== A8K3B0 (cDNA FLJ77877, highly similar to Human ENO2 neuron specific (gamma) enolase) in Homo sapiens ==

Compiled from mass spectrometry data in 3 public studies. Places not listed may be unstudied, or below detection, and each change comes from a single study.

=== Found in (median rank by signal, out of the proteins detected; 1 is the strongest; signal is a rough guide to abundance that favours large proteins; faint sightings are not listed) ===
• coronary artery smooth muscle cells — no. 880 of 4000 (1 study)
• breast — no. 1600 of 7300 (1 study)

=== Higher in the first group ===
• complicated lesion vs atheromatous plaque [human carotid artery tissue]: quantified only in Complicated lesion (n=5)